Title: Rhodobacter capsulatus pucDE, light-harvesting protein B-800/850 subunit gamma [[gene=pucDE]]

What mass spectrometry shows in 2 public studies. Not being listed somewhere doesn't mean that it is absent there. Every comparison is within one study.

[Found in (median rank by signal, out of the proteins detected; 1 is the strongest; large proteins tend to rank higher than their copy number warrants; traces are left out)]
* cultured cells  #16 of 1300 (2 studies, 3 to 28)

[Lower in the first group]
* nifA1 nifA2 double deletion vs wild type, no molybdate [Rhodobacter capsulatus cells grown phototrophically in RCV minimal medium with serine]: 2.4-fold (n=3)
* nifA1 nifA2 double deletion vs wild type, with 10 µM molybdate [Rhodobacter capsulatus cells grown phototrophically in RCV minimal medium with serine]: 2.3-fold (n=3)